# LOC100306258 – inorganic diphosphatase, Glycine max

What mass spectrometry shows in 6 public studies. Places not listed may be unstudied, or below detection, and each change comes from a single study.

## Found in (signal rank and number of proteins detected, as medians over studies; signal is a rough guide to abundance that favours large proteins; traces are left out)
- leaf: no. 720 of 7200 (1 study)
- root: no. 690 of 5500 (1 study)
- seed: no. 690 of 3500 (1 study)
- radicle: no. 890 of 3100 (1 study)
- alternative protein food: no. 1200 of 4300 (1 study)
- tofu: no. 800 of 1300 (1 study)